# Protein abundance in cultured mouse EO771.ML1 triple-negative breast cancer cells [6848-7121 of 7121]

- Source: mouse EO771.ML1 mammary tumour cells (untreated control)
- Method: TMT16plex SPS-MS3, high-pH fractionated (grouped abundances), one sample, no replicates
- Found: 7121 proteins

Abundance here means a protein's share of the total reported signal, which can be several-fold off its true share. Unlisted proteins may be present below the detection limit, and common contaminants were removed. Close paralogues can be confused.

| Rank | Symbol | Protein name | Abundance (ppm) |
| --- | --- | --- | --- |
| 6848 | Zftraf1 | Zinc finger TRAF-type-containing protein 1 | 6.2 |
| 6849 | Trappc2l | Trafficking protein particle complex subunit 2-like protein | 6.2 |
| 6850 | Alg10b | Dol-P-Glc:Glc(2)Man(9)GlcNAc(2)-PP-Dol alpha-1,2-glucosyltransferase | 6.2 |
| 6851 | Parp8 | Poly [ADP-ribose] polymerase | 6.2 |
| 6852 | Tmem176a | Transmembrane protein 176A | 6.2 |
| 6853 | Tmem9b | Transmembrane protein 9B | 6.2 |
| 6854 | Dph3 | Diphthamide biosynthesis protein 3 | 6.2 |
| 6855 | Aktip | Aktip protein | 6.1 |
| 6856 | Trmt44 | Probable tRNA (uracil-O(2)-)-methyltransferase | 6.1 |
| 6857 | Phc1 | Polyhomeotic-like protein 1 | 6.1 |
| 6858 | Esco1 | Uncharacterized protein | 6.1 |
| 6859 | Fuom | Fucose mutarotase | 6.1 |
| 6860 | Exoc6 | Exocyst complex component | 6.1 |
| 6861 | Plscr3 | Phospholipid scramblase | 6.1 |
| 6862 | Oasl2 | Ubiquitin-like domain-containing protein | 6 |
| 6863 | Cpt1a | Carnitine palmitoyltransferase 1a, liver | 6 |
| 6864 | Hypk | Huntingtin-interacting protein K | 6 |
| 6865 | Mycbp | c-Myc-binding protein | 6 |
| 6866 | Dhdds | Alkyl transferase | 6 |
| 6867 | Itpripl1 | Inositol 1,4,5-trisphosphate receptor-interacting protein-like 1 | 6 |
| 6868 | Smurf1 | E3 ubiquitin-protein ligase SMURF1 | 6 |
| 6869 | Arid5a | AT-rich interactive domain-containing protein 5A | 6 |
| 6870 | N4bp3 | NEDD4-binding protein 3 | 6 |
| 6871 | Vps13d | Vacuolar protein sorting 13D | 6 |
| 6872 | Fam168a | Protein FAM168A | 6 |
| 6873 | Senp6 | SUMO/sentrin specific peptidase 6, isoform CRA_a | 6 |
| 6874 | Rbm41 | RNA-binding protein 41 | 6 |
| 6875 | Ercc5 | DNA repair protein-complementing XP-G cells homolog | 5.9 |
| 6876 | Ankrd54 | Ankyrin repeat domain-containing protein 54 | 5.9 |
| 6877 | Acta1 | Alpha-actin (Aa 40-375) | 5.9 |
| 6878 | Hdac8 | Histone deacetylase 8 | 5.9 |
| 6879 | Mbtps1 | MKIAA0091 protein | 5.9 |
| 6880 | Elf1 | ETS-related transcription factor Elf-1 | 5.9 |
| 6881 | Ei24 | Etoposide induced 2.4 mRNA | 5.8 |
| 6882 | Slc25a28 | Mitoferrin-2 | 5.8 |
| 6883 | Eml3 | Echinoderm microtubule-associated protein-like 3 | 5.8 |
| 6884 | Rgl2 | Ral guanine nucleotide dissociation stimulator-like 2 | 5.8 |
| 6885 | Dolk | Dolichol kinase | 5.8 |
| 6886 | D11Wsu99e | Family with sequence similarity 104, member A | 5.7 |
| 6887 | Prkx | Uncharacterized protein | 5.7 |
| 6888 | Zcchc17 | Uncharacterized protein | 5.7 |
| 6889 | Nr2c2ap | Nuclear receptor 2C2-associated protein | 5.7 |
| 6890 | Ank1 | Ankyrin 1, erythroid | 5.7 |
| 6891 | Alkbh2 | DNA oxidative demethylase ALKBH2 | 5.6 |
| 6892 | U2af1l4 | Splicing factor U2AF 26 kDa subunit | 5.6 |
| 6893 | Ube2l6 | Ube2l6 protein | 5.6 |
| 6894 | Ctdnep1 | CTD nuclear envelope phosphatase 1 | 5.6 |
| 6895 | Lyst | Lysosomal trafficking regulator, isoform CRA_a | 5.6 |
| 6896 | Gm21319 | Predicted gene, 21319 | 5.6 |
| 6897 | Pigx | Phosphatidylinositol-glycan biosynthesis class X protein | 5.6 |
| 6898 | Znf639 | Zinc finger protein 639 | 5.6 |
| 6899 | Dlg3 | Disks large homolog 3 | 5.5 |
| 6900 | Phf8 | Histone lysine demethylase PHF8 | 5.5 |
| 6901 | Sec14l2 | SEC14-like protein 2 | 5.4 |
| 6902 | Cdin1 | CDAN1-interacting nuclease 1 | 5.4 |
| 6903 | Tmem63b | Mechanosensitive cation channel TMEM63B | 5.4 |
| 6904 | Mettl15 | 12S rRNA N(4)-cytidine methyltransferase METTL15 | 5.4 |
| 6905 | Tfeb | Transcription factor EB | 5.4 |
| 6906 | Nabp1 | SOSS complex subunit B2 | 5.4 |
| 6907 | Asxl1 | Additional sex combs-like 1 protein | 5.4 |
| 6908 | Msh3 | DNA mismatch repair protein | 5.4 |
| 6909 | Znf451 | E3 SUMO-protein ligase ZNF451 | 5.4 |
| 6910 | Cdk16 | Protein kinase domain-containing protein | 5.3 |
| 6911 | Irf9 | Interferon regulatory factor 9 | 5.3 |
| 6912 | Polr2f | Uncharacterized protein | 5.3 |
| 6913 | Spindoc | Spindlin interactor and repressor of chromatin-binding protein | 5.3 |
| 6914 | Slc66a3 | Solute carrier family 66 member 3 | 5.3 |
| 6915 | Dgcr2 | MKIAA0163 protein | 5.3 |
| 6916 | Tex9 | Testis-expressed protein 9 | 5.3 |
| 6917 | Rnf19a | RBR-type E3 ubiquitin transferase | 5.2 |
| 6918 | Actr6 | Actin-related protein 6 | 5.2 |
| 6919 | Nsmce1 | Non-SMC element 1 homolog (S. cerevisiae), isoform CRA_b | 5.2 |
| 6920 | Nfatc1 | Nuclear factor of activated T-cells c1 isoform IA-IXL | 5.2 |
| 6921 | Cenpo | Centromere protein O | 5.2 |
| 6922 | Als2 | Alsin | 5.2 |
| 6923 | Szt2 | KICSTOR complex protein SZT2 | 5.1 |
| 6924 | Bad | Bcl2-associated agonist of cell death | 5.1 |
| 6925 | Topors | E3 ubiquitin-protein ligase Topors | 5.1 |
| 6926 | Tbc1d22b | TBC1 domain family, member 22B | 5.1 |
| 6927 | C3 | Complement C3 | 5.1 |
| 6928 | Parp16 | Poly [ADP-ribose] polymerase | 5.1 |
| 6929 | Bpgm | Bisphosphoglycerate mutase | 5.1 |
| 6930 | Pphln1 | Periphilin 1, isoform CRA_a | 5 |
| 6931 | Psd3 | PH and SEC7 domain-containing protein 3 | 5 |
| 6932 | E2f5 | Transcription factor E2F5 | 5 |
| 6933 | Hyal2 | Hyaluronidase | 5 |
| 6934 | Tcf7 | Transcription factor 7 | 5 |
| 6935 | Zcchc14 | Zinc finger CCHC domain-containing protein 14 | 5 |
| 6936 | Epc2 | Enhancer of polycomb homolog 2 | 5 |
| 6937 | Zmiz2 | Zinc finger MIZ domain-containing protein 2 | 5 |
| 6938 | Rbm15b | Putative RNA-binding protein 15B | 5 |
| 6939 | Mterf2 | Transcription termination factor 2, mitochondrial | 5 |
| 6940 | Mtmr4 | Phosphatidylinositol-3,5-bisphosphate 3-phosphatase MTMR4 | 4.9 |
| 6941 | Pafah1b2 | Platelet-activating factor acetylhydrolase IB subunit beta | 4.9 |
| 6942 | Zbtb33 | Zinc finger and BTB domain containing 33 | 4.9 |
| 6943 | Tmem129 | E3 ubiquitin-protein ligase TM129 | 4.9 |
| 6944 | Ift57 | Intraflagellar transport protein 57 homolog | 4.9 |
| 6945 | Cenps | Centromere protein S | 4.9 |
| 6946 | Cxxc5 | CXXC-type zinc finger protein 5 | 4.8 |
| 6947 | Brk1 | Protein BRICK1 | 4.8 |
| 6948 | Pde1b | Phosphodiesterase | 4.8 |
| 6949 | Nrf1 | Uncharacterized protein | 4.7 |
| 6950 | Tspyl1 | Testis-specific Y-encoded-like protein 1 | 4.7 |
| 6951 | Zfp397 | Zinc finger protein 397 | 4.7 |
| 6952 | Zzz3 | ZZ-type zinc finger-containing protein 3 | 4.6 |
| 6953 | Aldoc | Fructose-bisphosphate aldolase C | 4.6 |
| 6954 | G2e3 | G2/M phase-specific E3 ubiquitin-protein ligase | 4.6 |
| 6955 | Alkbh7 | Alpha-ketoglutarate-dependent dioxygenase alkB homolog 7, mitochondrial | 4.5 |
| 6956 | Zfp62 | Uncharacterized protein | 4.5 |
| 6957 | Edc4 | Enhancer of mRNA-decapping protein 4 | 4.5 |
| 6958 | Mtm1 | Myotubularin phosphatase domain-containing protein | 4.5 |
| 6959 | Degs1 | Sphingolipid delta(4)-desaturase DES1 | 4.5 |
| 6960 | Scnm1 | Sodium channel modifier 1 | 4.4 |
| 6961 | Exoc3l2 | Exocyst complex component 3-like 2 | 4.4 |
| 6962 | Igf2bp1 | Insulin-like growth factor 2 mRNA binding protein 1 dN CRDBP-2 | 4.4 |
| 6963 | Cep44 | Centrosomal protein of 44 kDa | 4.4 |
| 6964 | Dpm3 | Dolichol-phosphate mannosyltransferase subunit 3 | 4.4 |
| 6965 | Aes | Aes protein | 4.4 |
| 6966 | Stard3 | StAR-related lipid transfer protein 3 | 4.4 |
| 6967 | Gstm5 | Glutathione S-transferase Mu 5 | 4.3 |
| 6968 | Pla1a | Phospholipase A1 member A | 4.3 |
| 6969 | Dop1b | Protein DOP1B | 4.3 |
| 6970 | Tmed1 | Transmembrane emp24 domain-containing protein 1 | 4.3 |
| 6971 | Ssh1 | Protein phosphatase Slingshot homolog 1 | 4.3 |
| 6972 | Areg | Amphiregulin | 4.2 |
| 6973 | Acsf3 | Malonate--CoA ligase ACSF3, mitochondrial | 4.2 |
| 6974 | Vgf | Neurosecretory protein VGF | 4.2 |
| 6975 | Slc25a46 | Uncharacterized protein | 4.2 |
| 6976 | Actn3 | Alpha-actinin-3 | 4.2 |
| 6977 | Snapc4 | snRNA-activating protein complex subunit 4 | 4.2 |
| 6978 | Pot1b | Protection of telomeres 1B | 4.2 |
| 6979 | Usp12 | Ubiquitin carboxyl-terminal hydrolase 12 | 4.1 |
| 6980 | gag | human endogenous retrovirus K endopeptidase | 4.1 |
| 6981 | Zbtb40 | Zinc finger and BTB domain-containing 40 | 4.1 |
| 6982 | Phlpp2 | PH domain leucine-rich repeat-containing protein phosphatase 2 | 4.1 |
| 6983 | Mrpl34 | Large ribosomal subunit protein bL34m | 4.1 |
| 6984 | Chchd4 | Mitochondrial intermembrane space import and assembly protein 40 | 4 |
| 6985 | Pigw | Phosphatidylinositol-glycan biosynthesis class W protein | 4 |
| 6986 | Mrm2 | rRNA methyltransferase 2, mitochondrial | 4 |
| 6987 | Gbas | NIPSNAP domain-containing protein | 4 |
| 6988 | Nudt19 | Acyl-coenzyme A diphosphatase NUDT19 | 4 |
| 6989 | Klc3 | Kinesin light chain 3 | 4 |
| 6990 | Fam98c | Family with sequence similarity 98, member C | 4 |
| 6991 | Phkb | Phosphorylase b kinase regulatory subunit beta | 4 |
| 6992 | Lyrm9 | LYR motif-containing protein 9 | 3.9 |
| 6993 | Ticrr | Treslin | 3.9 |
| 6994 | Aldoart1 | Fructose-bisphosphate aldolase | 3.9 |
| 6995 | Hdac7 | Histone deacetylase 7 | 3.9 |
| 6996 | Spsb2 | SPRY domain-containing SOCS box protein 2 | 3.9 |
| 6997 | Znf496 | Zinc finger protein 496 | 3.9 |
| 6998 | Dcaf6 | DDB1- and CUL4-associated factor 6 | 3.9 |
| 6999 | Rad51c | DNA repair protein RAD51 homolog 3 | 3.9 |
| 7000 | Jmjd7 | Phospholipase A2 | 3.9 |
| 7001 | Pcbd1 | Pterin-4-alpha-carbinolamine dehydratase | 3.9 |
| 7002 | F13a1 | WHEP-TRS domain-containing protein | 3.9 |
| 7003 | Tmem127 | Transmembrane protein 127 | 3.9 |
| 7004 | Slc25a25 | Mitochondrial adenyl nucleotide antiporter SLC25A25 | 3.8 |
| 7005 | Cisd2 | CDGSH iron-sulfur domain-containing protein 2 | 3.8 |
| 7006 | Procr | Procr protein | 3.8 |
| 7007 | Fkbp8 | Peptidyl-prolyl cis-trans isomerase FKBP8 | 3.8 |
| 7008 | Coprs | Coordinator of PRMT5 and differentiation stimulator | 3.8 |
| 7009 | Gxylt1 | Glucoside xylosyltransferase 1 | 3.8 |
| 7010 | C2cd3 | C2 domain-containing protein 3 | 3.8 |
| 7011 | Zbtb20 | Zinc finger and BTB domain-containing protein 20 | 3.7 |
| 7012 | Rnf7 | RING-box protein 2 | 3.7 |
| 7013 | Dynlt2b | Dynein light chain Tctex-type protein 2B | 3.7 |
| 7014 | Map2k6 | Protein kinase domain-containing protein | 3.7 |
| 7015 | Znhit1 | Zinc finger HIT domain-containing protein 1 | 3.7 |
| 7016 | Pnp2 | Purine nucleoside phosphorylase | 3.7 |
| 7017 | Itprip | Inositol 1,4,5-trisphosphate receptor-interacting protein | 3.7 |
| 7018 | Nlrx1 | NLR family member X1 | 3.6 |
| 7019 | Ovca2 | Esterase OVCA2 | 3.6 |
| 7020 | H2afz | Histone H2A | 3.6 |
| 7021 | Exoc3l4 | Exocyst complex component 3-like protein 4 | 3.5 |
| 7022 | Bace1 | Peptidase A1 domain-containing protein | 3.5 |
| 7023 | Zc3h10 | Zinc finger CCCH domain-containing protein 10 | 3.5 |
| 7024 | Mbtd1 | MBT domain-containing protein 1 | 3.5 |
| 7025 | Scaper | S phase cyclin A-associated protein in the ER | 3.5 |
| 7026 | Mier2 | Mesoderm induction early response protein 2 | 3.5 |
| 7027 | Cdr2 | Cerebellar degeneration-related protein 2 | 3.5 |
| 7028 | Smarcd3 | SWI/SNF-related matrix-associated actin-dependent regulator of chromatin subfamily D member 3 | 3.4 |
| 7029 | Brca2 | Breast cancer 2 | 3.4 |
| 7030 | Emc6 | ER membrane protein complex subunit 6 | 3.4 |
| 7031 | Ldb1 | LIM domain-binding protein 1 | 3.4 |
| 7032 | Mul1 | Mitochondrial ubiquitin ligase activator of NFKB 1 | 3.4 |
| 7033 | Ubox5 | Ubiquitin conjugating enzyme 7 interacting protein 5 | 3.4 |
| 7034 | B230354K17Rik | Uncharacterized protein | 3.4 |
| 7035 | Nfatc2ip | NFATC2-interacting protein | 3.3 |
| 7036 | Dhx30 | ATP-dependent RNA helicase DHX30 | 3.3 |
| 7037 | Sgf29 | SAGA-associated factor 29 | 3.2 |
| 7038 | Nanp | N-acylneuraminate-9-phosphatase | 3.2 |
| 7039 | Ndufb1 | NADH dehydrogenase [ubiquinone] 1 beta subcomplex subunit 1 | 3.2 |
| 7040 | Coq4 | Ubiquinone biosynthesis protein COQ4 homolog, mitochondrial | 3.1 |
| 7041 | Pls1 | Plastin-1 | 3 |
| 7042 | Eif1a | Eukaryotic translation initiation factor 1A | 3 |
| 7043 | Ptdss2 | Phosphatidylserine synthase 2 | 3 |
| 7044 | Bfar | Bifunctional apoptosis regulator | 3 |
| 7045 | Ifngr1 | Interferon gamma receptor 1 | 2.9 |
| 7046 | Kiaa1328 | Protein hinderin | 2.9 |
| 7047 | Cd97 | Adhesion G protein-coupled receptor E5 | 2.8 |
| 7048 | Selenom | Selenoprotein M | 2.8 |
| 7049 | Birc5 | Baculoviral IAP repeat-containing protein 5 | 2.8 |
| 7050 | Eif4g3 | Eukaryotic translation initiation factor 4 gamma 3 | 2.8 |
| 7051 | Klhl20 | Klhl20 protein | 2.8 |
| 7052 | Fundc1 | FUN14 domain-containing protein 1 | 2.8 |
| 7053 | Ifi205a | Interferon-activable protein 205-A | 2.8 |
| 7054 | Armc7 | Armadillo repeat-containing protein 7 | 2.8 |
| 7055 | Brdt | Bromodomain testis-specific protein | 2.8 |
| 7056 | Pak4 | Serine/threonine-protein kinase PAK 4 | 2.8 |
| 7057 | Derl2 | Derlin-2 | 2.8 |
| 7058 | Rnf121 | RING finger protein 121 | 2.7 |
| 7059 | Plekhm1 | Pleckstrin homology domain-containing family M member 1 | 2.6 |
| 7060 | Itpripl2 | Inositol 1,4,5-trisphosphate receptor-interacting protein-like 2 | 2.6 |
| 7061 | Ttyh3 | Protein tweety homolog 3 | 2.6 |
| 7062 | Usp22 | Ubiquitin carboxyl-terminal hydrolase 22 | 2.6 |
| 7063 | Tada2b | Transcriptional adapter | 2.6 |
| 7064 | Atxn7l3b | Ataxin-7-like protein 3B | 2.6 |
| 7065 | Vav2 | Guanine nucleotide exchange factor VAV2 | 2.6 |
| 7066 | Kdm8 | Bifunctional peptidase and arginyl-hydroxylase JMJD5 | 2.6 |
| 7067 | Znf574 | Zinc finger protein 574 | 2.6 |
| 7068 | Sphk2 | Sphingosine kinase 2 | 2.5 |
| 7069 | Chsy1 | Chondroitin sulfate synthase 1 | 2.5 |
| 7070 | Appl2 | Uncharacterized protein | 2.5 |
| 7071 | Siva1 | Uncharacterized protein | 2.5 |
| 7072 | Dclre1c | Protein artemis | 2.5 |
| 7073 | Mettl23 | Histone-arginine methyltransferase METTL23 | 2.4 |
| 7074 | Rxra | Retinoic acid receptor RXR-alpha | 2.4 |
| 7075 | Atf6b | Cyclic AMP-dependent transcription factor ATF-6 beta | 2.4 |
| 7076 | Xpr1 | Solute carrier family 53 member 1 | 2.4 |
| 7077 | Gpr149 | Gpr149 protein | 2.3 |
| 7078 | Homer3 | Homer protein homolog 3 | 2.3 |
| 7079 | Dap | Death-associated protein 1 | 2.3 |
| 7080 | Tgfbrap1 | Transforming growth factor-beta receptor-associated protein 1 | 2.3 |
| 7081 | Vmp1 | Vacuole membrane protein 1 | 2.3 |
| 7082 | Islr | Immunoglobulin superfamily containing leucine-rich repeat protein | 2.2 |
| 7083 | Vcpkmt | Protein N-lysine methyltransferase METTL21D | 2.2 |
| 7084 | Gatad1 | GATA zinc finger domain-containing protein 1 | 2.2 |
| 7085 | Unc5a | Netrin receptor UNC5A | 2.2 |
| 7086 | Mpv17l2 | Mpv17-like protein 2 | 2.2 |
| 7087 | Ablim1 | Actin-binding LIM protein 1 | 2.1 |
| 7088 | Avpi1 | Arginine vasopressin-induced protein 1 | 2.1 |
| 7089 | Scamp3 | Secretory carrier-associated membrane protein | 2.1 |
| 7090 | Mff | Mitochondrial fission factor | 2.1 |
| 7091 | Fbxo42 | F-box domain-containing protein | 2 |
| 7092 | Ndufb6 | NADH dehydrogenase [ubiquinone] 1 beta subcomplex subunit 6 | 2 |
| 7093 | Slc19a1 | Solute carrier family 19 (Sodium/hydrogen exchanger), member 1, isoform CRA_a | 2 |
| 7094 | Rspry1 | RING finger and SPRY domain-containing protein 1 | 1.9 |
| 7095 | Nfix | Nuclear factor 1 X-type | 1.9 |
| 7096 | Eurl | Protein EURL homolog | 1.8 |
| 7097 | Twist1 | Twist-related protein 1 | 1.8 |
| 7098 | Zfp932 | Zinc finger protein 932 | 1.8 |
| 7099 | Zfyve27 | Protrudin | 1.8 |
| 7100 | Foxm1 | Forkhead box protein M1 | 1.8 |
| 7101 | Oplah | 5-oxoprolinase | 1.7 |
| 7102 | Ctc1 | CST complex subunit CTC1 | 1.7 |
| 7103 | Rapgef2 | Rap guanine nucleotide exchange factor 2 | 1.7 |
| 7104 | Trmt13 | tRNA:m(4)X modification enzyme TRM13 homolog | 1.7 |
| 7105 | Ttc7a | Tetratricopeptide repeat protein 7A | 1.7 |
| 7106 | Smyd4 | Protein-lysine N-methyltransferase SMYD4 | 1.6 |
| 7107 | Kifc5b | Kinesin-like protein | 1.6 |
| 7108 | Chka | Uncharacterized protein | 1.5 |
| 7109 | Zfp869 | Uncharacterized protein | 1.4 |
| 7110 | Snx15 | Sorting nexin-15 | 1.4 |
| 7111 | Chpf | Chondroitin sulfate synthase 2 | 1.4 |
| 7112 | Nfic | Nuclear factor 1 | 1.3 |
| 7113 | Plekhh3 | Pleckstrin homology domain-containing family H member 3 | 1.3 |
| 7114 | Coro1a | Coronin | 1.3 |
| 7115 | Dcbld2 | Discoidin, CUB and LCCL domain-containing protein 2 | 1.2 |
| 7116 | Med22 | Mediator of RNA polymerase II transcription subunit 22 | 1.1 |
| 7117 | Fgd3 | FYVE, RhoGEF and PH domain containing 3, isoform CRA_b | 1.1 |
| 7118 | Bacc1 | BPTF-associated chromatin complex component 1 | 1.1 |
| 7119 | Ramac | RNA guanine-N7 methyltransferase activating subunit | 1 |
| 7120 | Cyth4 | Uncharacterized protein | 0.98 |
| 7121 | Gpcpd1 | Glycerophosphocholine phosphodiesterase GPCPD1 | 0.97 |